Mus musculus Ceacam2 Cell adhesion molecule CEACAM2

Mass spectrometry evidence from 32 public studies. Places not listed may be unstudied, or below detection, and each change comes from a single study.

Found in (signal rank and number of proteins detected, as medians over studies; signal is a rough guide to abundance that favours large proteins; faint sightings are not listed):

• lens fiber cells: no. 1400 of 2400 (1 study)
• brain endothelial cells: no. 1700 of 3100 (1 study)
• sperm: no. 2000 of 4200 (3 studies, 320 to 2400)
• colon: no. 2200 of 3400 (3 studies, 1900 to 5500)
• liver: no. 3200 of 6600 (10 studies, middle half 2700 to 3600)
• MII oocytes: no. 3200 of 5200 (2 studies, 3100 to 3200)
• full-grown oocytes: no. 2900 of 4200 (1 study)
• colon (Mus musculus with Citrobacter rodentium): no. 3200 of 4700 (1 study)
• late 1-cell embryo: no. 3500 of 5200 (2 studies)
• hepatocytes: no. 3800 of 5900 (2 studies, 2400 to 5100)
• lung: no. 3800 of 5700 (3 studies, 2500 to 5800)
• kidney tubules: no. 4200 of 6600 (1 study)

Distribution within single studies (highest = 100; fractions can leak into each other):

• liver 100, kidney 26, brain 14
• kidney 100, liver 44

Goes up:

• activated vs naive — primary B cells from mouse lymph nodes — quantified only in Activated control (n=3)
• anti-CD40 (40 h) vs naive — B cells purified from lymph nodes of adult C57BL/6 mice — quantified only in CD40 (n=3)
• 4 weeks vs 1 week of age — kidney of C57BL/6J mice — quantified only in 4 weeks (n=10)

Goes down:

• sepsis-associated acute kidney injury vs sepsis without kidney injury, both 24 h after LPS — kidney of adult male C57BL/6 mice — quantified only in sepsis (n=6)
• fast food-mimicking diet vs low-fat diet, both at 22 °C for 24 weeks — liver of adult male mice — 1.6-fold (n=6)
• 4F mini-oocytes (day 21) vs in vivo fully grown oocytes — oocyte-like cells (mini-oocytes) induced in culture from mouse embryonic stem cells vs fully grown oocytes collected from ovaries of mice — quantified only in In vivo oocytes (n=3)
• 8F mini-oocytes (day 21) vs in vivo fully grown oocytes — oocyte-like cells (mini-oocytes) induced in culture from mouse embryonic stem cells vs fully grown oocytes collected from ovaries of mice — quantified only in In vivo oocytes (n=3)
• morula vs 8-cell embryo — mouse oocytes and preimplantation embryos — 1.9-fold (n=3)
• 24 h 2D culture of primary hepatocytes vs whole liver — primary hepatocytes isolated from liver of adult male C57BL/6NTac mice and 2D-cultured vs liver of adult male C57BL/6NTac mice — 2.6-fold (n=8)

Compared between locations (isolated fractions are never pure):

• kidney vs liver, ZT4 — Mus musculus nuclear extract — 3-fold lower (n=3)
• liver vs brain — Mus musculus — 7.3-fold higher (n=2)

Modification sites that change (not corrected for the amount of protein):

• S468 phosphorylation (Q925P2): dexamethasone vs untreated, both unstimulated — mouse 3T3-L1 adipocytes differentiated in culture — 29-fold higher (n=4)
• S478 phosphorylation (Q925P2): JAK2 V617F vs wild-type JAK2, both untreated — mouse Ba/F3 pro-B cells expressing JAK2 — 3.2-fold lower (n=4)
• Y487 phosphorylation (Q925P2): insulin (100 nM, 10 min) vs no insulin, in dexamethasone-treated cells — mouse 3T3-L1 adipocytes differentiated in culture — quantified only in dex insulin (n=4)